**Haloferax volcanii rpl18, Large ribosomal subunit protein uL18**

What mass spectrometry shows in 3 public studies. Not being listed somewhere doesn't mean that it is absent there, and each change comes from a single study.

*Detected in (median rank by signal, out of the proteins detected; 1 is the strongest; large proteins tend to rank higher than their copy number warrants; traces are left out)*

  cultured cells — no. 250 of 2100 (2 studies, 140 to 350)

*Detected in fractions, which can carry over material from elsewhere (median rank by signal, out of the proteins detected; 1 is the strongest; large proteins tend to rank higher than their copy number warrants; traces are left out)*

  cultured cells, membranes — no. 95 of 2200 (1 study)
  cultured cells, soluble fraction — no. 130 of 2200 (1 study)

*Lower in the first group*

  soluble fraction of Haloferax volcanii H119 cells grown in minimal medium | low iron vs normal iron | 2.9x (n=2)